# Mus musculus Adamtsl1 ADAMTS-like protein 1

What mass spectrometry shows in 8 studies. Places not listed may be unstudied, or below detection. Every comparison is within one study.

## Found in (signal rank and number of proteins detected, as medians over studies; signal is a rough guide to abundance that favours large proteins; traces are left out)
- tendon — rank 1400 of 2300 (1 study)
- lung fibroblasts — rank 2500 of 7100 (1 study)
- cerebrospinal fluid — rank 1700 of 2800 (1 study)
- nucleus pulposus — rank 2800 of 4300 (1 study)

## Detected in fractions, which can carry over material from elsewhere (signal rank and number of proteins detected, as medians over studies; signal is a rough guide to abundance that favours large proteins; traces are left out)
- dermal fibroblasts, extracellular matrix — rank 65 of 250 (1 study)

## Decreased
- quiescent primary lung fibroblasts from mice, grown to confluence in culture; 32 °C vs 37 °C, both in 350 mOsm/l medium: 1.4-fold (n=2)
- oocyte-like cells (mini-oocytes) induced in culture from mouse embryonic stem cells vs fully grown oocytes collected from ovaries of mice; 4F mini-oocytes (day 21) vs in vivo fully grown oocytes: quantified only in In vivo oocytes (n=3)
- oocyte-like cells (mini-oocytes) induced in culture from mouse embryonic stem cells vs fully grown oocytes collected from ovaries of mice; 8F mini-oocytes (day 21) vs in vivo fully grown oocytes: quantified only in In vivo oocytes (n=3)

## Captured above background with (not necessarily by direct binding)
- biotin-phenol proximity-labeled streptavidin pull-downs from AAV-infected primary mouse cortical neurons; APEX2-CDK3 proximity labeling vs control AAV: 3.3-fold (n=3)
- streptavidin pull-downs of APEX2-biotinylated proteins from the substantia nigra pars compacta of adult mice with Anxa1-Cre-targeted dopamine neurons; Anxa1-Cre APEX2 pull-down vs Cre-negative control, Lrrk2 G2019S vehicle: quantified only in G2019S vehicle (n=3)